== Glycine max LOC100499867 – Cytochrome b-c1 complex subunit 7 [C6SXJ9] ==

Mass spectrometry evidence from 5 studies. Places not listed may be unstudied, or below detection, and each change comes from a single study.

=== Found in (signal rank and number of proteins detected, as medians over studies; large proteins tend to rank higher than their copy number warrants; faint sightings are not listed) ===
• root | rank 530 of 5500 (1 study)
• radicle | rank 700 of 3100 (1 study)
• leaf | rank 1100 of 7200 (1 study)
• tofu | rank 540 of 1300 (1 study)
• tempeh (microbial community with Glycine max) | rank 720 of 1100 (1 study)
• alternative protein food | rank 2600 of 4300 (1 study)